== NADH dehydrogenase [ubiquinone] iron-sulfur protein 7, mitochondrial (NDUFS7), Equus caballus [F7D489] ==

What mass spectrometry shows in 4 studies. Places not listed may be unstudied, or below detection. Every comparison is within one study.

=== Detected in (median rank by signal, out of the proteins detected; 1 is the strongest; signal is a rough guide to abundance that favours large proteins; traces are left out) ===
- right ventricle | no. 290 of 4600 (1 study)
- left ventricle | no. 350 of 3600 (2 studies, 280 to 420)
- left atrium | no. 320 of 3100 (3 studies, 250 to 500)
- right atrium | no. 410 of 3900 (2 studies, 330 to 490)
- deep digital flexor tendon | no. 1900 of 3900 (1 study)
- superficial digital flexor tendon | no. 2200 of 4600 (1 study)
- common digital extensor tendon | no. 2200 of 3800 (1 study)